## Polar metabolites in human thyroid cancer cell lines (negative-mode HILIC)

Thyroid cancer lines from the Cancer Cell Line Encyclopedia were grown untreated in standard media with fetal bovine serum. Polar metabolites were extracted with cold 80% methanol and measured by targeted HILIC mass spectrometry in negative ion mode. The panel covers organic acids, sugars and sugar phosphates, nucleotides and redox cofactors.

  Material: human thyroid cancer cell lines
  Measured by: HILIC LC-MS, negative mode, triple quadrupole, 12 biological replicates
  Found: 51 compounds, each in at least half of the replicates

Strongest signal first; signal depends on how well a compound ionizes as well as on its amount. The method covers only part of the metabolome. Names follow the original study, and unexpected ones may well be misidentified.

| rank | compound | detected in |
| --- | --- | --- |
| 1 | Hexose | 12/12 |
| 2 | Sorbitol | 12/12 |
| 3 | Lactic acid | 12/12 |
| 4 | Malic acid | 12/12 |
| 5 | Succinic acid or Methylmalonic acid | 12/12 |
| 6 | Citric acid | 12/12 |
| 7 | Pantothenic acid | 12/12 |
| 8 | Glutathione | 12/12 |
| 9 | Phosphocreatine | 12/12 |
| 10 | Fumaric acid or Maleic acid or 2-Oxoisovaleric acid | 12/12 |
| 11 | Xanthine | 12/12 |
| 12 | Hexose phosphate | 12/12 |
| 13 | Uric acid | 12/12 |
| 14 | Glycerol 3-phosphate | 12/12 |
| 15 | NAD+ | 12/12 |
| 16 | Uracil | 12/12 |
| 17 | UDP-galactose or UDP-glucose | 12/12 |
| 18 | Inositol | 12/12 |
| 19 | Isocitric acid | 12/12 |
| 20 | 2-Oxoglutaric acid | 11/12 |
| 21 | Thymine | 11/12 |
| 22 | Ribose 5-phosphate or Ribulose 5-phosphate | 12/12 |
| 23 | Dihydroxyacetone phosphate or Glyceraldehyde 3-phosphate | 11/12 |
| 24 | 4-Pyridoxic acid | 12/12 |
| 25 | Hypoxanthine | 12/12 |
| 26 | Glucuronic acid | 12/12 |
| 27 | 6-Phosphogluconic acid | 11/12 |
| 28 | Uridine | 12/12 |
| 29 | Glutathione disulfide | 12/12 |
| 30 | Oxalic acid | 12/12 |
| 31 | 3-Phosphoglyceric acid | 11/12 |
| 32 | Cystathionine | 12/12 |
| 33 | 2-Aminoadipic acid | 12/12 |
| 34 | Adipic acid | 11/12 |
| 35 | Aconitic acid | 12/12 |
| 36 | Kynurenine | 12/12 |
| 37 | AMP | 12/12 |
| 38 | Adenine | 10/12 |
| 39 | Inosine | 12/12 |
| 40 | 3-Methyladipic acid or Pimelic acid | 12/12 |
| 41 | Malondialdehyde | 11/12 |
| 42 | Cytidine | 12/12 |
| 43 | 2-Hydroxybutyric acid | 12/12 |
| 44 | Erythrose 4-phosphate | 12/12 |
| 45 | Guanosine | 12/12 |
| 46 | GMP | 12/12 |
| 47 | Phosphoenolpyruvic acid | 12/12 |
| 48 | dCMP | 11/12 |
| 49 | CMP | 12/12 |
| 50 | NADP+ | 11/12 |
| 51 | cAMP | 8/12 |

Hexose, sorbitol and lactate lead the list, and pentose phosphate pathway intermediates such as 6-phosphogluconate are readily measured. Kynurenine, a tryptophan breakdown product, ranks higher here than in many other cancer types.